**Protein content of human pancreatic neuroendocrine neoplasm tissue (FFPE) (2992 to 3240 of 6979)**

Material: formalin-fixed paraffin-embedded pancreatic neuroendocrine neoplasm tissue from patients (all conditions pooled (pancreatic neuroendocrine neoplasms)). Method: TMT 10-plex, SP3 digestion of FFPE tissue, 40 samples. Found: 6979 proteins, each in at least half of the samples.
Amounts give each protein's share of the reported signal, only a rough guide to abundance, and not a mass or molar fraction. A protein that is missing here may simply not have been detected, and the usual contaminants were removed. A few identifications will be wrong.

2992. ZNF622  55 ppm
2993. RMDN1  55 ppm
2994. SYNRG  55 ppm
2995. EXOC6B  55 ppm
2996. NUP37  54 ppm
2997. GAP43  54 ppm
2998. HLA-E  54 ppm
2999. RAB5A  54 ppm
3000. ALAD  54 ppm
3001. KGD4  54 ppm
3002. CIAPIN1  54 ppm
3003. FAM20B  54 ppm
3004. GALNS  54 ppm
3005. ARHGAP35  54 ppm
3006. GGCT  54 ppm
3007. BSN  54 ppm
3008. NAPB  54 ppm
3009. VPS53  54 ppm
3010. CPVL  54 ppm
3011. RAB5B  54 ppm
3012. PRKCD  54 ppm
3013. PHF5A  54 ppm
3014. SLC25A6  54 ppm
3015. LSM8  54 ppm
3016. VTI1A  54 ppm
3017. STAG1  54 ppm
3018. KLKB1  54 ppm
3019. CYB5B  54 ppm
3020. PPP4R2  53 ppm
3021. DIS3L2  53 ppm
3022. MCM2  53 ppm
3023. GSDMD  53 ppm
3024. CD5L  53 ppm
3025. DDI2  53 ppm
3026. LPCAT1  53 ppm
3027. TAOK1  53 ppm
3028. DIAPH2  53 ppm
3029. GBP1  53 ppm
3030. DOP1B  53 ppm
3031. RBM4B  53 ppm
3032. GPALPP1  53 ppm
3033. DDR1  53 ppm
3034. AKAP1  53 ppm
3035. ARX  53 ppm
3036. TBC1D5  53 ppm
3037. LZIC  53 ppm
3038. MRPL45  53 ppm
3039. CYP27A1  53 ppm
3040. TMED1  53 ppm
3041. GNAI1  53 ppm
3042. GNL3  53 ppm
3043. NIF3L1  53 ppm
3044. MAP1LC3B2  53 ppm
3045. NUDT4  52 ppm
3046. SMN1  52 ppm
3047. TAX1BP1  52 ppm
3048. NCK2  52 ppm
3049. AASDHPPT  52 ppm
3050. FAM98A  52 ppm
3051. BLOC1S1  52 ppm
3052. SPEN  52 ppm
3053. RABGGTB  52 ppm
3054. PODN  52 ppm
3055. SNCA  52 ppm
3056. MMAB  52 ppm
3057. SF3B5  52 ppm
3058. MRPS12  52 ppm
3059. DPY30  52 ppm
3060. TBC1D17  52 ppm
3061. IGHA2  52 ppm
3062. CDIPT  52 ppm
3063. IWS1  52 ppm
3064. EIF4EBP1  52 ppm
3065. ABI2  52 ppm
3066. EVL  52 ppm
3067. EMC2  52 ppm
3068. VPS52  51 ppm
3069. SMAD4  51 ppm
3070. THNSL1  51 ppm
3071. TVP23B  51 ppm
3072. HMCN1  51 ppm
3073. ISG15  51 ppm
3074. NIBAN1  51 ppm
3075. ABCB7  51 ppm
3076. FBLIM1  51 ppm
3077. H2BC14  51 ppm, detected in 32 of 40
3078. MTMR9  51 ppm
3079. C2CD5  51 ppm
3080. STRN3  51 ppm
3081. MAGT1  51 ppm
3082. FKBP1A  51 ppm
3083. PPP1R18  51 ppm
3084. AHNAK2  51 ppm
3085. PPWD1  51 ppm
3086. ARMC1  51 ppm
3087. DMTN  51 ppm
3088. GOSR2  51 ppm
3089. GADD45GIP1  51 ppm
3090. TRAPPC5  51 ppm
3091. MVK  51 ppm
3092. TSC22D4  51 ppm
3093. RAB21  51 ppm
3094. TIMP2  51 ppm
3095. BIRC6  51 ppm
3096. HECTD3  51 ppm
3097. CACNA2D2  51 ppm
3098. COPZ1  50 ppm
3099. PAFAH1B2  50 ppm
3100. ENG  50 ppm
3101. SIRT3  50 ppm
3102. MTIF2  50 ppm
3103. EIF2A  50 ppm
3104. ACADS  50 ppm
3105. NDUFB10  50 ppm
3106. CAVIN3  50 ppm
3107. COL16A1  50 ppm
3108. TBL1XR1  50 ppm
3109. CHMP7  50 ppm
3110. SMARCD2  50 ppm
3111. AP2S1  50 ppm
3112. MAPK13  50 ppm
3113. GON7  50 ppm
3114. PEX14  50 ppm
3115. MAGI1  50 ppm
3116. PDPR  50 ppm
3117. ALDH1A3  50 ppm
3118. GCC2  50 ppm
3119. GCC1  50 ppm
3120. CHMP2B  50 ppm
3121. MBNL2  50 ppm
3122. PKP4  50 ppm
3123. IGFBP5  49 ppm
3124. CYGB  49 ppm
3125. MICU1  49 ppm
3126. MRPS16  49 ppm
3127. LMAN2L  49 ppm
3128. WASHC3  49 ppm
3129. MRPL17  49 ppm
3130. MRPL2  49 ppm
3131. FYTTD1  49 ppm
3132. F10  49 ppm
3133. PLS1  49 ppm
3134. MRPL21  49 ppm
3135. NUDT16  49 ppm
3136. HYI  49 ppm
3137. C8orf82  49 ppm
3138. MOCS3  49 ppm
3139. GTF3C1  49 ppm
3140. ENPEP  49 ppm
3141. CDK1  49 ppm
3142. MSI1  49 ppm
3143. ARL8B  49 ppm
3144. PNPLA8  49 ppm
3145. ME3  49 ppm
3146. PPOX  49 ppm
3147. CTPS2  49 ppm
3148. TMEM119  49 ppm
3149. ATP1B3  49 ppm
3150. RAB5C  49 ppm
3151. AGPAT5  49 ppm
3152. PPAT  49 ppm
3153. PPP1R13L  48 ppm
3154. DEFA1  48 ppm
3155. DBR1  48 ppm
3156. INPP1  48 ppm
3157. YIPF5  48 ppm
3158. GGA1  48 ppm
3159. KPNA4  48 ppm
3160. PRAF2  48 ppm
3161. MINK1  48 ppm
3162. TBC1D15  48 ppm
3163. MRPL30  48 ppm
3164. HOOK1  48 ppm
3165. DHRS13  48 ppm
3166. C1R  48 ppm
3167. AVL9  48 ppm
3168. SCFD2  48 ppm
3169. PPP6R3  48 ppm
3170. TGFB1  48 ppm
3171. ITPR3  48 ppm
3172. AP3S1  48 ppm
3173. NADSYN1  48 ppm
3174. LIG1  48 ppm
3175. NPDC1  48 ppm
3176. TMX3  48 ppm
3177. GATAD2A  48 ppm
3178. VSTM2L  48 ppm
3179. RCN2  48 ppm
3180. IGSF8  47 ppm
3181. XPO4  47 ppm
3182. SLC9A7  47 ppm
3183. RPS4Y1  47 ppm, detected in 32 of 40
3184. PPP1R12B  47 ppm
3185. SHROOM2  47 ppm
3186. BCKDHB  47 ppm
3187. NUP62  47 ppm
3188. UBE2F  47 ppm
3189. SPATA20  47 ppm
3190. SEC11A  47 ppm
3191. RPRD2  47 ppm
3192. PCNT  47 ppm
3193. PRPF38B  47 ppm
3194. ADAM10  47 ppm
3195. DTNA  47 ppm
3196. CSTF2T  47 ppm
3197. EML3  47 ppm
3198. MRPL14  47 ppm
3199. PDIA5  47 ppm
3200. RAB11FIP5  47 ppm
3201. PGGT1B  47 ppm
3202. ESRP1  47 ppm
3203. AIDA  47 ppm
3204. VPS33B  47 ppm
3205. HEATR1  47 ppm
3206. SPECC1  47 ppm
3207. COG3  47 ppm
3208. CHM  47 ppm
3209. HECTD1  47 ppm
3210. PMVK  47 ppm
3211. ALDH3A1  47 ppm
3212. TAGLN3  47 ppm
3213. AGPAT1  47 ppm
3214. LPCAT2  47 ppm
3215. VPS51  47 ppm
3216. DHRS1  47 ppm
3217. GET1  47 ppm
3218. CAND2  47 ppm
3219. IKBIP  47 ppm
3220. TNPO3  47 ppm
3221. SUSD2  47 ppm
3222. PIN4  46 ppm
3223. RAB4B  46 ppm
3224. H1-2  46 ppm
3225. COMMD3  46 ppm
3226. TBC1D13  46 ppm
3227. ITGB5  46 ppm
3228. HPCAL1  46 ppm
3229. NT5C  46 ppm
3230. CTSL  46 ppm
3231. RALB  46 ppm
3232. TARS2  46 ppm
3233. APOOL  46 ppm
3234. NLN  46 ppm
3235. TRIM47  46 ppm
3236. MARK2  46 ppm
3237. FBXO22  46 ppm
3238. DDX54  46 ppm
3239. NELFA  46 ppm
3240. EXOSC7  46 ppm